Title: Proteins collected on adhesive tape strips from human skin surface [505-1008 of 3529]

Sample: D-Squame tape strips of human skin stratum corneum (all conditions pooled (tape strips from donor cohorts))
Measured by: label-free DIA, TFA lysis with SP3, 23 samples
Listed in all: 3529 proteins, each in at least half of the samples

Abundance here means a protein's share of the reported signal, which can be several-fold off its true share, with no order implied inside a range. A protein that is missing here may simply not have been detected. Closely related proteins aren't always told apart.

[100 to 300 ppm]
ADH5; ARFGEF1; CAPNS1; CCT3; CCT4; CHI3L1; CHMP2A; CLTB; CNN2; COX7A2; CRYZ; CTSC; DDX3X; EHD1; EVPL; FAM162A; FASN; GOT1; LMNB2; LRRC59; MANF; PABPC1; PAICS; PGD; PHB1; PITPNB; PKP3.
PPA1; PTBP1; RBM3; RPN1; SNX3; SPRR1B; SRSF1; SUMO3; TGM1.

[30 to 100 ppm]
A1BG; ABHD14B; ABI1; ACADVL; ACAT2; ACLY; ACOX1; ACTN1; ADI1; ADK; ADRM1; AGA; AIMP1; AK1; AK2; AKR1C3; ALAD; ALDH2; ALDH3A1; ALDH7A1; ALOX12B; ALYREF; ANP32B; ANXA3; ANXA8L1; AP1B1.
AP1M1; AP2A1; AP2M1; APCS; APEH; APEX1; APMAP; APOE; ARCN1; ARF4; ARF6; ARHGAP1; ARPC1A; ASS1; ATL3; ATP5F1C; ATP5F1D; ATP5F1E/ATP5F1EP2; ATP5ME; ATP5MF; ATP5MG; ATP5MJ; ATP5MK; ATP5PB; ATP5PD; ATP6V0D1.
ATP6V1D; B2M; BAG3; BANF1; BLVRB; BPNT1; BRK1; BTF3L4; BZW1; BZW2; C11orf54; C1QBP; C4B; CA3; CAB39; CAMK2D; CAMP; CAPZA2; CARHSP1; CCDC6; CCT2; CCT5; CCT6A; CCT7; CD44; CDC37.
CDH1; CFH; CHI3L2; CHMP1A; CHMP1B; CHMP3; CISD2; CKB; CLIC3; CLINT1; CLIP1; CLTC; CLU; CNDP2; COMT; COPB2; COPS6; COPZ1; CORO1C; CRKL; CRYBG1; CS; CSNK1A1; CSNK2B; CTNNA1; CTTN.
CYB5A; CYB5R1; CYB5R3; CYC1; CYP4F22; DARS1; DCTN1; DCTN2; DCTN3; DCXR; DDOST; DDX1; DDX39B; DDX5; DECR1; DEFA1/DEFA3; DHCR7; DLST; DNAJB1; DNAJB6; DNM2; DNPH1; DRG2; DSC2; DTD1; DYNC1H1.
DYNLL2; DYNLT1; EHD4; EIF1AX; EIF3A; EIF3C; EIF3D; EIF3F; EIF3H; EIF3J; EIF3K; EIF3L; EIF4E; EIF4G1; EIF4H; ELOC; EMD; ENDOD1; ENDOU; EPRS1; EPS8L1; ERLIN2; ERP29; ERP44; ESD; EWSR1.
FAM83H; FARSA; FBL; FDPS; FKBP1A; FKBP4; FLNA; FRRS1; FSCN1; G3BP1; GABARAPL2; GANAB; GAR1; GARS1; GBP1; GDI1; GFUS; GLOD4; GMFB; GMPPB; GMPR2; GNG12; GNPDA1; GOT2; GPX3; GRHPR.
GSDMC; GSS; GSTK1; H1-2; HADHA; HADHB; HINT1; HIP1R; HK1; HLA-DRA; HLA-E; HMGB2; HMGN1; HNRNPA3; HNRNPD; HNRNPF; HNRNPH2; HNRNPL; HNRNPU; HPGD; HPSE; HRG; HSPA4; HSPA9; HSPD1; IDS.
IL18; ILF2; ILF3; IMPA2; IMPDH2; IMUP; ISG15; IST1; ITPA; IVL; KARS1; KHDRBS1; KIF5B; KLK14; KRT15; KRT19; KRT6C; LAD1; LAP3; LCN1; LDHB; LGALS3BP; LIPN; LMAN1; LMAN2; LMNB1.
LRBA; LRG1; LSM3; LSM4; LSM6; LSM8; LTA4H; LYPD3; MAGOH/MAGOHB; MAP1LC3A; MAP4; MAPK13; MAPRE1; MCCC2; MEMO1; MLF2; MPO; MPST; MT-CO2; MTAP; MVD; MVP; MYDGF; MYH14; MYL3; MYO6.
NANS; NAP1L4; NAPA; NARS1; NCL; NDRG2; NDUFB10; NDUFB5; NDUFS3; NIT2; NONO; NPC2; NSF; NSFL1C; NT5C; NT5DC1; NUCB1; NUCKS1; NUDT21; NUP98; OASL; OLA1; OTUB2; PABPC4; PAFAH1B1; PAFAH1B2.
PCBD1; PCBP2; PCMT1; PCYOX1; PDCD6; PDCD6IP; PDIA4; PEF1; PFDN1; PFDN2; PFDN6; PFKFB3; PGLS; PGRMC2; PHB2; PKP1; PLA2G4B; PLA2G4D; PLIN3; PMEL; PMVK; POR; PPIF; PPP1CB; PPP2CB; PPP2R1A.
PPP2R2A; PRCP; PRDX5; PREP; PRKCSH; PRMT5; PRSS22; PRSS27; PRTN3; PRXL2A; PSAP; PSMB8; PSMC2; PSMC3; PSMC4; PSMC5; PSMC6; PSMD1; PSMD11; PSMD12; PSMD13; PSMD14; PSMD2; PSMD3; PSMD4; PSMD6.
PSMD8; PSME3; PSPH; PTGES; PTGR1; PTGS1; PTPN1; PURA; PURB; PYGL; QARS1; RAB18; RAB1B; RAB21; RAB5B; RAB6A; RAB8A; RABIF; RAC1; RALB; RALY; RAP1B; RARS1; RBMXL1; RDH12; RNASE3.
RPL36AL; RPL37; RTCB; RTN4; RTRAF; SAR1A; SARS1; SCEL; SCP2; SDR16C5; SEC11A; SEC22B; SEPTIN5; SEPTIN7; SEPTIN8; SGPL1; SGSH; SH3BGRL; SH3GL1; SH3GLB2; SKP1; SLC25A3; SLURP2; SMAP1; SND1; SNRPA.
SNRPD1; SNRPF; SNU13; SORD; SP100; SPCS2; SPINK5; SPINT1; SQOR; SRP14; SRP9; SRSF2; SRSF7; SSBP1; ST13; STARD5; STIP1; STRAP; STRN; STS; STX12; SYNCRIP; TAPBP; TAX1BP3; TCP1; TECR.
TFG; TGM5; THRAP3; TJP2; TMCO1; TMED7; TMEM40; TMOD3; TMPO; TPD52; TPD52L2; TPPP3; TPRG1; TSG101; TSN; TTC39B; TUBB2A; TUFT1; TUT7; TXNDC17; TXNL1; UBA1; UBE2I; UBE2L3; UBL3; UBXN1.
UCHL3; UFD1; UGP2; UQCR10; UQCRB; UQCRC1; UQCRFS1; URI1; USP15; USP5; USP7; VAMP2; VAPA; VDAC2; VPS26A; VPS29; VPS35; VPS4B; WARS1; WDR1; WFDC5; XRCC5; XRCC6; YARS1; YBX1; YOD1.